## Bordetella pertussis zapD Cell division protein ZapD

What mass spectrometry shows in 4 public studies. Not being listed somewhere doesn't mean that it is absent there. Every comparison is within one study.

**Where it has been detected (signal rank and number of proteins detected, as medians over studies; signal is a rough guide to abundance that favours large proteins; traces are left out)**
* cultured cells: #800 of 1500 (4 studies, 280 to 1000)

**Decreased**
* JN1 rplN 5'-UTR mutant vs wild type, in Bordetella pertussis Tohama I bacterial cells grown in Stainer-Scholte medium: 1.6× (n=3)
* RisR (BP3222) deletion vs wild type, both under virulent non-modulating conditions, in Bordetella pertussis Tohama I cells grown in Stainer-Scholte medium: 3.1× (n=5)